**Di/tripeptide transport system permease protein DppB (dppB), Pseudomonas aeruginosa [A0A0H2ZGW7]**

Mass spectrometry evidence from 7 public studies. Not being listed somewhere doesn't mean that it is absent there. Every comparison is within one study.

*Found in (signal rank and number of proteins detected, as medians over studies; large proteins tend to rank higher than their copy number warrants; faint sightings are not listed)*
pellicle biofilm  rank 730 of 1800 (1 study)
cultured cells  rank 1300 of 2700 (5 studies, 850 to 1700)

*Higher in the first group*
Pseudomonas aeruginosa PA14 liquid cultures | 3 h vs 1 h of growth | 1.8× (n=4)
Pseudomonas aeruginosa PA14 liquid cultures | 6 h vs 1 h of growth | 2.8× (n=4)
Pseudomonas aeruginosa PA14 liquid cultures | 10 h vs 1 h of growth | 2.3× (n=4)